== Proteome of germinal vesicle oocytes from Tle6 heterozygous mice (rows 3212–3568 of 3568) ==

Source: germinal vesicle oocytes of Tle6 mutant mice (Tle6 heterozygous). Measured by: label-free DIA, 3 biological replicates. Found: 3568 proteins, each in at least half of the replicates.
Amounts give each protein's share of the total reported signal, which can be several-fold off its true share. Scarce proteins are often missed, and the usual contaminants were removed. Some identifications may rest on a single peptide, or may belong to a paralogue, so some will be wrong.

3212. H2az1/H2az2 [P0C0S6]: 5.1 ppm
3213. Yes1 [Q04736]: 5.1 ppm
3214. Tsc22d4 [Q9EQN3]: 5.1 ppm
3215. Acp5 [Q05117]: 5.1 ppm
3216. Lmbrd2 [Q8C561]: 5.1 ppm
3217. Cfap36 [Q8C6E0]: 5.1 ppm
3218. Blvrb [Q923D2]: 5.1 ppm
3219. Paf1 [Q8K2T8]: 5.1 ppm
3220. Ppwd1 [Q8CEC6]: 5.1 ppm
3221. Nup188 [Q6ZQH8]: 5.1 ppm
3222. Ltn1 [Q6A009]: 5 ppm
3223. Icoslg [Q9JHJ8]: 5 ppm
3224. Il1rap [Q61730]: 5 ppm
3225. Mrps28 [Q9CY16]: 5 ppm
3226. Nf1 [Q04690]: 5 ppm
3227. Purb [O35295]: 5 ppm
3228. Cwc27 [Q3TKY6]: 5 ppm
3229. Sdf4 [Q61112]: 5 ppm
3230. Tmem33 [Q9CR67]: 5 ppm
3231. Mtco1 [P00397]: 5 ppm
3232. Tst [P52196]: 5 ppm
3233. Kif2c [Q922S8]: 5 ppm
3234. Mpdz [Q8VBX6]: 5 ppm
3235. Nit1 [Q8VDK1]: 4.9 ppm
3236. Comtd1 [Q8BIG7]: 4.9 ppm
3237. Heph [Q9Z0Z4]: 4.9 ppm
3238. Coq9 [Q8K1Z0]: 4.9 ppm
3239. Hnrnpll [Q921F4]: 4.9 ppm
3240. Mfn2 [Q80U63]: 4.9 ppm
3241. Sfn [O70456]: 4.9 ppm
3242. Ccdc69 [Q3TCJ8]: 4.9 ppm
3243. Ascc2 [Q91WR3]: 4.9 ppm
3244. Mrpl40 [Q9Z2Q5]: 4.9 ppm
3245. Pdxk [Q8K183]: 4.9 ppm
3246. Cpsf4 [Q8BQZ5]: 4.9 ppm
3247. Abcf2 [Q99LE6]: 4.8 ppm
3248. Jam2 [Q9JI59]: 4.8 ppm
3249. Spg7 [Q3ULF4]: 4.8 ppm
3250. Fbxo45 [Q8K3B1]: 4.8 ppm
3251. Mccc2 [Q3ULD5]: 4.7 ppm
3252. Tubgcp3 [P58854]: 4.7 ppm
3253. Vars2 [Q3U2A8]: 4.7 ppm
3254. Zyx [Q62523]: 4.7 ppm
3255. Klhl12 [Q8BZM0]: 4.7 ppm
3256. Serpine2 [Q07235]: 4.7 ppm
3257. Hibch [Q8QZS1]: 4.7 ppm
3258. Anpep [P97449]: 4.7 ppm
3259. Tmem9 [Q9CR23]: 4.7 ppm
3260. Lonp2 [Q9DBN5]: 4.7 ppm
3261. Sptlc1 [O35704]: 4.7 ppm
3262. C2cd5 [Q7TPS5]: 4.7 ppm
3263. Ckap2 [Q3V1H1]: 4.6 ppm
3264. Hcfc1 [Q61191]: 4.6 ppm
3265. Mettl26 [Q9DCS2]: 4.6 ppm
3266. Akt1s1 [Q9D1F4]: 4.6 ppm
3267. Gatd1 [Q8BFQ8]: 4.6 ppm
3268. Cdh2 [P15116]: 4.6 ppm
3269. Sh3d19 [Q91X43]: 4.6 ppm
3270. Ccar1 [Q8CH18]: 4.6 ppm
3271. Cog3 [Q8CI04]: 4.6 ppm
3272. Sart1 [Q9Z315]: 4.6 ppm
3273. Sin3b [Q62141]: 4.6 ppm
3274. Gabarapl2 [P60521]: 4.6 ppm
3275. Rfxap [Q8VCG9]: 4.6 ppm
3276. Fbxl19 [Q6PB97]: 4.6 ppm
3277. Cdc5l [Q6A068]: 4.5 ppm
3278. Sergef [Q80YD6]: 4.5 ppm
3279. Aldh1a1 [P24549]: 4.5 ppm
3280. Phex [P70669]: 4.5 ppm
3281. Nemf [Q8CCP0]: 4.5 ppm
3282. Ptgr3 [Q8BGC4]: 4.5 ppm
3283. Rflna [Q7TS73]: 4.5 ppm
3284. Snrnp40 [Q6PE01]: 4.5 ppm
3285. Rabep2 [Q91WG2]: 4.5 ppm
3286. Msn [P26041]: 4.4 ppm
3287. Dhx30 [Q99PU8]: 4.4 ppm
3288. Sytl2 [Q99N50]: 4.4 ppm
3289. Nudt9 [Q8BVU5]: 4.4 ppm
3290. Ccar2 [Q8VDP4]: 4.4 ppm
3291. Pir [Q9D711]: 4.4 ppm
3292. Ccdc9 [Q8VC31]: 4.4 ppm
3293. Psmg3 [Q9CZH3]: 4.3 ppm
3294. Mcmbp [Q8R3C0]: 4.3 ppm
3295. Cep72 [Q9D3R3]: 4.3 ppm
3296. Sipa1 [P46062]: 4.3 ppm
3297. Lpp [Q8BFW7]: 4.3 ppm
3298. Ttc19 [Q8CC21]: 4.3 ppm
3299. Edem2 [Q8BJT9]: 4.3 ppm
3300. Mrpl46 [Q9EQI8]: 4.3 ppm
3301. Klhdc3 [Q8VEM9]: 4.3 ppm
3302. Frg1 [P97376]: 4.3 ppm
3303. Carmil1 [Q6EDY6]: 4.3 ppm
3304. Med30 [Q9CQI9]: 4.3 ppm
3305. Dcbld2 [Q91ZV3]: 4.3 ppm
3306. Stx6 [Q9JKK1]: 4.2 ppm
3307. Txlng [Q8BHN1]: 4.2 ppm
3308. Mvb12b [Q6KAU4]: 4.2 ppm
3309. Ninj1 [O70131]: 4.2 ppm
3310. Atpaf1 [Q811I0]: 4.2 ppm
3311. Abcb8 [Q9CXJ4]: 4.2 ppm
3312. S100a4 [P07091]: 4.2 ppm
3313. Ascc3 [E9PZJ8]: 4.2 ppm
3314. Mid1 [O70583]: 4.2 ppm
3315. Clpx [Q9JHS4]: 4.2 ppm
3316. Pex16 [Q91XC9]: 4.2 ppm
3317. Nxf1 [Q99JX7]: 4.1 ppm
3318. Gpn1 [Q8VCE2]: 4.1 ppm
3319. Heatr5b [Q8C547]: 4.1 ppm
3320. Rbfox2/Rbfox1 [Q8BP71]: 4.1 ppm
3321. Ptprd [Q64487]: 4.1 ppm
3322. Hps6 [Q8BLY7]: 4.1 ppm
3323. Cd7 [P50283]: 4.1 ppm
3324. Lgals1 [P16045]: 4.1 ppm
3325. Rpa3 [Q9CQ71]: 4.1 ppm
3326. Fry [E9Q8I9]: 4.1 ppm
3327. Mrps6 [P58064]: 4.1 ppm
3328. Hps5 [P59438]: 4.1 ppm
3329. Papola [Q61183]: 4.1 ppm
3330. Hmgn2 [P09602]: 4 ppm
3331. Ccdc61 [Q3UJV1]: 4 ppm
3332. Ralgapa2 [A3KGS3]: 4 ppm
3333. Irf3 [P70671]: 4 ppm
3334. Mrtfb [P59759]: 4 ppm
3335. Mipep [A6H611]: 4 ppm
3336. Rmnd5a [Q80YQ8]: 4 ppm
3337. Ptp4a2 [O70274]: 4 ppm
3338. Exoc5 [Q3TPX4]: 4 ppm
3339. Tprn [A2AI08]: 4 ppm
3340. Tsc1 [Q9EP53]: 4 ppm
3341. Tnpo3 [Q6P2B1]: 4 ppm
3342. Gapvd1 [Q6PAR5]: 4 ppm
3343. Kctd5 [Q8VC57]: 4 ppm
3344. Serpinc1 [P32261]: 4 ppm
3345. Gdap2 [Q9DBL2]: 3.9 ppm
3346. Cdk2 [P97377]: 3.9 ppm
3347. Gemin6 [Q9CX53]: 3.9 ppm
3348. Itih4 [A6X935]: 3.9 ppm
3349. Stk31 [Q99MW1]: 3.9 ppm
3350. Isoc2a [P85094]: 3.9 ppm
3351. Chd9 [Q8BYH8]: 3.9 ppm
3352. Txndc11 [Q8K2W3]: 3.9 ppm
3353. Jak1 [P52332]: 3.9 ppm
3354. Ythdc2 [B2RR83]: 3.9 ppm
3355. Map4k4 [P97820]: 3.9 ppm
3356. Nfx1 [B1AY10]: 3.9 ppm
3357. Fkbp6 [Q91XW8]: 3.8 ppm
3358. Pcnt [P48725]: 3.8 ppm
3359. Wdr77 [Q99J09]: 3.8 ppm
3360. Mrs2 [Q5NCE8]: 3.8 ppm
3361. Limd1 [Q9QXD8]: 3.8 ppm
3362. Ap3m2 [Q8R2R9]: 3.8 ppm
3363. Tor2a [Q8R1J9]: 3.8 ppm
3364. Mrpl44 [Q9CY73]: 3.8 ppm
3365. Akr1c6/Akr1c18/Akr1c21 [P70694]: 3.7 ppm
3366. Babam2 [Q8K3W0]: 3.7 ppm
3367. Acad8 [Q9D7B6]: 3.7 ppm
3368. Bag5 [Q8CI32]: 3.7 ppm
3369. Ablim1 [Q8K4G5]: 3.7 ppm
3370. Rsl1d1 [Q8BVY0]: 3.7 ppm
3371. Usp16 [Q99LG0]: 3.7 ppm
3372. Sf3b5 [Q923D4]: 3.7 ppm
3373. Laptm4a [Q60961]: 3.7 ppm
3374. Dock6 [Q8VDR9]: 3.7 ppm
3375. Srsf5 [O35326]: 3.7 ppm
3376. Pex13 [Q9D0K1]: 3.7 ppm
3377. Snx4 [Q91YJ2]: 3.7 ppm
3378. Pip5k1c [O70161]: 3.6 ppm
3379. Ubxn2b [Q0KL01]: 3.6 ppm
3380. Yif1b [Q9CX30]: 3.6 ppm
3381. Gripap1 [Q8VD04]: 3.6 ppm
3382. Nampt [Q99KQ4]: 3.6 ppm
3383. S100a16 [Q9D708]: 3.6 ppm
3384. Pycr2 [Q922Q4]: 3.6 ppm
3385. Mcts1 [Q9DB27]: 3.6 ppm
3386. Naaa [Q9D7V9]: 3.6 ppm
3387. Slc4a8 [Q8JZR6]: 3.6 ppm
3388. Slk [O54988]: 3.6 ppm
3389. Tmem87b [Q8BKU8]: 3.6 ppm
3390. Mrps15 [Q9DC71]: 3.6 ppm
3391. Tmem214 [Q8BM55]: 3.6 ppm
3392. Fam210a [Q8BGY7]: 3.5 ppm
3393. Tor1aip1 [Q921T2]: 3.5 ppm
3394. Cdk5rap1 [Q8BTW8]: 3.5 ppm
3395. Farp2 [Q91VS8]: 3.5 ppm
3396. Nectin3 [Q9JLB9]: 3.5 ppm
3397. Fbxl20 [Q9CZV8]: 3.5 ppm
3398. Trps1 [Q925H1]: 3.5 ppm
3399. Ago3 [Q8CJF9]: 3.5 ppm
3400. Ccdc51 [Q3URS9]: 3.5 ppm
3401. Tbc1d20 [Q9D9I4]: 3.5 ppm
3402. Tmem259 [Q8CIV2]: 3.4 ppm
3403. Snrpb2 [Q9CQI7]: 3.4 ppm
3404. Chuk [Q60680]: 3.4 ppm
3405. Haus7 [Q8BKT8]: 3.4 ppm
3406. Snx17 [Q8BVL3]: 3.4 ppm
3407. D7Ertd443e [D2J0Y4]: 3.4 ppm
3408. Ccdc186 [Q8C9S4]: 3.4 ppm
3409. Sfxn1 [Q99JR1]: 3.4 ppm
3410. Galnt2 [Q6PB93]: 3.4 ppm
3411. Zmynd10 [Q99ML0]: 3.3 ppm
3412. Raly [Q64012]: 3.3 ppm
3413. Chn1 [Q91V57]: 3.3 ppm
3414. Bmp2k [Q91Z96]: 3.3 ppm
3415. Otud3 [B1AZ99]: 3.3 ppm
3416. Lrch1 [P62046]: 3.3 ppm
3417. Fmnl2 [A2APV2]: 3.3 ppm
3418. Atp2c2 [A7L9Z8]: 3.3 ppm
3419. Amfr [Q9R049]: 3.3 ppm
3420. Pltp [P55065]: 3.3 ppm
3421. Arl6 [O88848]: 3.2 ppm
3422. Evpl [Q9D952]: 3.2 ppm
3423. Man2a1 [P27046]: 3.2 ppm
3424. Apoa4 [P06728]: 3.2 ppm
3425. Trpm7 [Q923J1]: 3.2 ppm
3426. Rmc1 [Q8VC42]: 3.2 ppm
3427. Prpf40a [Q9R1C7]: 3.2 ppm
3428. Mast4 [Q811L6]: 3.2 ppm
3429. Cdc23 [Q8BGZ4]: 3.2 ppm
3430. Triobp [Q99KW3]: 3.1 ppm
3431. Cers6 [Q8C172]: 3.1 ppm
3432. Slc25a19 [Q9DAM5]: 3.1 ppm
3433. Xpo4 [Q9ESJ0]: 3.1 ppm
3434. Vps26c [O35075]: 3.1 ppm
3435. Mrpl49 [Q9CQ40]: 3.1 ppm
3436. Spag9 [Q58A65]: 3.1 ppm
3437. Mlh1 [Q9JK91]: 3.1 ppm
3438. Nudt16 [Q6P3D0]: 3.1 ppm
3439. Avl9 [Q80U56]: 3.1 ppm
3440. Snx2 [Q9CWK8]: 3.1 ppm
3441. Sorl1 [O88307]: 3 ppm
3442. Supt6h [Q62383]: 3 ppm
3443. Hyal2 [O35632]: 3 ppm
3444. Arhgef18 [Q6P9R4]: 3 ppm
3445. Lars2 [Q8VDC0]: 3 ppm
3446. Tbl2 [Q9R099]: 3 ppm
3447. Tnip1 [Q9WUU8]: 3 ppm
3448. Rapgef2 [Q8CHG7]: 3 ppm
3449. Nsun4 [Q9CZ57]: 3 ppm
3450. Septin6 [Q9R1T4]: 3 ppm
3451. Arl8a [Q8VEH3]: 2.9 ppm
3452. Macroh2a1 [Q9QZQ8]: 2.9 ppm
3453. Nek1 [P51954]: 2.9 ppm
3454. Camkmt [Q3U2J5]: 2.9 ppm
3455. Slc27a4 [Q91VE0]: 2.9 ppm
3456. Serinc1 [Q9QZI8]: 2.9 ppm
3457. Celf1 [P28659]: 2.9 ppm
3458. Akap8 [Q9DBR0]: 2.9 ppm
3459. Pga5 [Q9D106]: 2.9 ppm
3460. Ntaq1 [Q80WB5]: 2.9 ppm
3461. H2-D1 [P01899]: 2.9 ppm
3462. Uevld [Q3U1V6]: 2.8 ppm
3463. Sult4a1 [P63046]: 2.8 ppm
3464. Ccdc22 [Q9JIG7]: 2.8 ppm
3465. Tmbim6 [Q9D2C7]: 2.8 ppm
3466. Ldlrap1 [Q8C142]: 2.8 ppm
3467. Mgat5 [Q8R4G6]: 2.8 ppm
3468. Yif1a [Q91XB7]: 2.8 ppm
3469. Lrp1 [Q91ZX7]: 2.8 ppm
3470. Tcerg1 [Q8CGF7]: 2.8 ppm
3471. Aurkc [O88445]: 2.8 ppm
3472. Zfyve21 [Q8VCM3]: 2.8 ppm
3473. Camk4 [P08414]: 2.7 ppm
3474. Yipf3 [Q3UDR8]: 2.7 ppm
3475. Wasf1 [Q8R5H6]: 2.7 ppm
3476. Gmip [Q6PGG2]: 2.7 ppm
3477. Mrps9 [Q9D7N3]: 2.7 ppm
3478. Serpina1b [P22599]: 2.7 ppm
3479. Slco3a1 [Q8R3L5]: 2.7 ppm
3480. Sec14l2 [Q99J08]: 2.7 ppm
3481. Pan2 [Q8BGF7]: 2.7 ppm
3482. Anapc1 [P53995]: 2.7 ppm
3483. Fsd1l [Q8BYN5]: 2.7 ppm
3484. Uap1l1 [Q3TW96]: 2.7 ppm
3485. Supt5h [O55201]: 2.6 ppm
3486. Ofd1 [Q80Z25]: 2.6 ppm
3487. Dmwd [Q08274]: 2.6 ppm
3488. Nat10 [Q8K224]: 2.6 ppm
3489. Ppp1r18 [Q8BQ30]: 2.6 ppm
3490. Gpat3 [Q8C0N2]: 2.6 ppm
3491. Satb1 [Q60611]: 2.6 ppm
3492. Amt [Q8CFA2]: 2.6 ppm
3493. Robo3 [Q9Z2I4]: 2.6 ppm
3494. Nubp1 [Q9R060]: 2.6 ppm
3495. Hip1 [Q8VD75]: 2.6 ppm
3496. Vps36 [Q91XD6]: 2.6 ppm
3497. Fanci [Q8K368]: 2.5 ppm
3498. Ppm1g [Q61074]: 2.5 ppm
3499. Psme1 [P97371]: 2.5 ppm
3500. Ppp4r3a [Q6P2K6]: 2.5 ppm
3501. Plekha3 [Q9ERS4]: 2.5 ppm
3502. Zwint [Q9CQU5]: 2.5 ppm
3503. Pex26 [Q8BGI5]: 2.5 ppm
3504. Rbm28 [Q8CGC6]: 2.5 ppm
3505. Yipf5 [Q9EQQ2]: 2.5 ppm
3506. Pgap1 [Q3UUQ7]: 2.5 ppm
3507. Maip1 [Q8BHE8]: 2.5 ppm
3508. Ptcd2 [Q8R3K3]: 2.5 ppm
3509. Ubr5 [Q80TP3]: 2.5 ppm
3510. Jag1 [Q9QXX0]: 2.5 ppm
3511. Mapda [Q80SY6]: 2.5 ppm
3512. Dst [Q91ZU6]: 2.5 ppm
3513. Dennd2b [Q924W7]: 2.4 ppm
3514. Znf830 [Q8R1N0]: 2.4 ppm
3515. Zswim8 [Q3UHH1]: 2.4 ppm
3516. Slc4a2 [P13808]: 2.4 ppm
3517. Tmod2 [Q9JKK7]: 2.4 ppm
3518. Ctnna2 [Q61301]: 2.4 ppm
3519. Dtnbp1 [Q91WZ8]: 2.4 ppm
3520. Trappc2 [Q9CQP2]: 2.4 ppm
3521. Abhd5 [Q9DBL9]: 2.4 ppm
3522. Haus1 [Q8BHX1]: 2.4 ppm
3523. Mrpl17 [Q9D8P4]: 2.4 ppm
3524. Rsu1 [Q01730]: 2.4 ppm
3525. Endod1 [Q8C522]: 2.4 ppm
3526. Ptk7 [Q8BKG3]: 2.3 ppm
3527. Ccdc88c [Q6VGS5]: 2.3 ppm
3528. Zup1 [Q3T9Z9]: 2.3 ppm
3529. Bcas1 [Q80YN3]: 2.3 ppm
3530. Bphl [Q8R164]: 2.3 ppm
3531. Rgl2 [Q61193]: 2.3 ppm
3532. Metap1d [Q9CPW9]: 2.3 ppm
3533. Mllt10 [O54826]: 2.3 ppm
3534. Chtop [Q9CY57]: 2.3 ppm
3535. Cop1 [Q9R1A8]: 2.3 ppm
3536. Plin2 [P43883]: 2.2 ppm
3537. Mthfr [Q9WU20]: 2.2 ppm
3538. Mtnd4 [P03911]: 2.2 ppm
3539. Adh1 [P00329]: 2.2 ppm
3540. Hmg20a [Q9DC33]: 2.2 ppm
3541. Rb1cc1 [Q9ESK9]: 2.2 ppm
3542. Dmac2l [Q9CRA7]: 2.2 ppm
3543. Fyco1 [Q8VDC1]: 2.2 ppm
3544. Ergic1 [Q9DC16]: 2.1 ppm
3545. Mgrn1 [Q9D074]: 2.1 ppm
3546. Smyd3 [Q9CWR2]: 2.1 ppm
3547. Kctd9 [Q80UN1]: 2.1 ppm
3548. Nelfb [Q8C4Y3]: 2.1 ppm
3549. Ncbp1 [Q3UYV9]: 2.1 ppm
3550. Gopc [Q8BH60]: 2 ppm
3551. Ssh1 [Q76I79]: 2 ppm
3552. Wnt4 [P22724]: 2 ppm
3553. Slc6a6 [O35316]: 1.9 ppm
3554. Mthfs [Q9D110]: 1.9 ppm
3555. Cnot7 [Q60809]: 1.9 ppm
3556. Fyn [P39688]: 1.8 ppm
3557. Dffa [O54786]: 1.8 ppm
3558. Nherf2 [Q9JHL1]: 1.8 ppm
3559. Tspan33 [Q8R3S2]: 1.8 ppm
3560. Dhrsx [Q8VBZ0]: 1.8 ppm
3561. Psmc3ip [O35047]: 1.8 ppm
3562. Mfsd1 [Q9DC37]: 1.6 ppm
3563. Zcrb1 [Q9CZ96]: 1.6 ppm
3564. Hdhd3 [Q9CYW4]: 1.6 ppm
3565. Polrmt [Q8BKF1]: 1.5 ppm
3566. Tmem164 [Q6PHN7]: 1.2 ppm
3567. Lnx2 [Q91XL2]: 1.2 ppm
3568. Plek [Q9JHK5]: 0.55 ppm